# Bacillus subtilis ycbJ Uncharacterized protein YcbJ

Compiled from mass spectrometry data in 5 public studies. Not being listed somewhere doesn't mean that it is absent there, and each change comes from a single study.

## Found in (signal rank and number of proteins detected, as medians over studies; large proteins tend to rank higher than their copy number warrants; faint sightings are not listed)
• spores  no. 820 of 1300 (1 study)
• spores and germinating cells  no. 870 of 1500 (1 study)
• cultured cells  no. 1000 of 1500 (2 studies, 760 to 1200)

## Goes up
• 20 h vs 8 h of biofilm growth — pellicle biofilm of Bacillus subtilis NCIB 3610 — 8.9× (n=3)
• 32 h vs 8 h of biofilm growth — pellicle biofilm of Bacillus subtilis NCIB 3610 — 10× (n=3)